## exosc9 (Exosome complex component RRP45) in Danio rerio

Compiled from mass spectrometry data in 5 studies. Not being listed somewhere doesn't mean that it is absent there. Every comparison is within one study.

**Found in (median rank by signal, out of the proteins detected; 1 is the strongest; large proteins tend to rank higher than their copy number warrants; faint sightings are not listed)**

liver; #2500 of 5200 (1 study)
PAC2 cells; #3300 of 6400 (1 study)
embryo; #3500 of 5700 (2 studies, 2500 to 4500)
larva; #3900 of 6000 (1 study)

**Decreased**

zebrafish PAC2 embryonic cell line cultured cells | day 18 (early stationary phase) vs day 7 (mid-exponential phase) | 1.5-fold (n=3)